oac-46 (O-ACyltransferase homolog) in Caenorhabditis elegans

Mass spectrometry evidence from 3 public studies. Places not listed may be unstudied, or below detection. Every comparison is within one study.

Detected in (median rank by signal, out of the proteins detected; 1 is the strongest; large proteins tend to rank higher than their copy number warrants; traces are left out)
young adult — rank 3700 of 5400 (1 study)

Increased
ufd-3 mutant vs wild type — whole Caenorhabditis elegans worms — 1.6-fold (n=3)

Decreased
UV-B (60 mJ/cm2, 6 h) vs mock treatment — whole L1 larvae of Caenorhabditis elegans (wild type N2) — 4.3-fold (n=5)
UV-B (60 mJ/cm2, 6 h) vs mock treatment — whole L1 larvae of Caenorhabditis elegans lin-52(n771) mutants — 13-fold (n=5)
cisplatin (300 ug/ml, 6 h) vs untreated, in sek-1 mutants — 1-day-old adult Caenorhabditis elegans sek-1 mutant worms — 2-fold (n=4)